Phaeodactylum tricornutum psbH (Photosystem II reaction center protein H) [A0T0A9]

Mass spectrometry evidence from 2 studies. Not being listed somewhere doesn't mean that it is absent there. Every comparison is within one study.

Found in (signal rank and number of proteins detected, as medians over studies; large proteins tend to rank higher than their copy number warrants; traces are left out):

• cultured cells [rank 1300 of 3300 (2 studies, 230 to 2400)]
• cultured cells (Phaeodactylum tricornutum with Marinobacter sp.) [rank 2300 of 4300 (1 study)]
• cultured cells (Phaeodactylum tricornutum with Rhodophyticola sp.) [rank 2600 of 4600 (1 study)]